SusC-like TonB-dependent receptor (Fjoh_4671) in Flavobacterium johnsoniae

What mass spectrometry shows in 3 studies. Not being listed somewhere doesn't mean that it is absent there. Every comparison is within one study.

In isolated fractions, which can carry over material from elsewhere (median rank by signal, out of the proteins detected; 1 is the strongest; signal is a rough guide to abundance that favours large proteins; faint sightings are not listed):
- cultured cells, outer membrane; no. 250 of 1800 (1 study)
- cultured cells, membranes; no. 250 of 1700 (2 studies, 160 to 340)

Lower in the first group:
- outer membrane fraction of Flavobacterium johnsoniae UW101 grown in CYE medium; lolB1 deletion vs wild type: 2.9-fold (n=5)
- membranes of Flavobacterium johnsoniae UW101 bamA depletion strain grown in CYE medium; BamA depletion (aTC removed 6 h) vs BamA induced (with aTC): 6.3-fold (n=3)